Title: coa-7 – Cytochrome c oxidase assembly factor 7 homolog, Caenorhabditis elegans

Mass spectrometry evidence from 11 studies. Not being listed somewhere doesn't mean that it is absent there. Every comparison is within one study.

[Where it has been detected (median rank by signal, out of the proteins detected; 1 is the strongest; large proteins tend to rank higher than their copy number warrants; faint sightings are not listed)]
  young adult; #2000 of 5200 (2 studies, 1500 to 2500)
  whole organism; #2000 of 4800 (2 studies, 1900 to 2100)
  whole body; #2600 of 5200 (5 studies, 1600 to 2700)
  L4 larva; #2900 of 6000 (1 study)
  whole animal; #2900 of 5200 (2 studies, 2100 to 3800)

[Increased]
  day 5 vs day 1 of adulthood, wild type [whole adult C. elegans worms]: 1.7x (n=4)